# CHLRE_07g345500v5 (Uncharacterized protein) in Chlamydomonas reinhardtii

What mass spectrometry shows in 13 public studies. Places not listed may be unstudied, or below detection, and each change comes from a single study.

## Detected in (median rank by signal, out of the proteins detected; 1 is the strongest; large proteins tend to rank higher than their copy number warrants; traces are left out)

* cultured cells  #1400 of 2800 (13 studies, middle half 1100 to 1700)

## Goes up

* Chlamydomonas reinhardtii CC-4349 cells grown photoautotrophically; very low CO2 (24 h) vs high CO2, in wild type: 1.9x (n=6)
* Chlamydomonas reinhardtii CC-4349 cells grown photoautotrophically; very low CO2 (24 h) vs high CO2, in CP12 deletion mutant: 1.8x (n=6)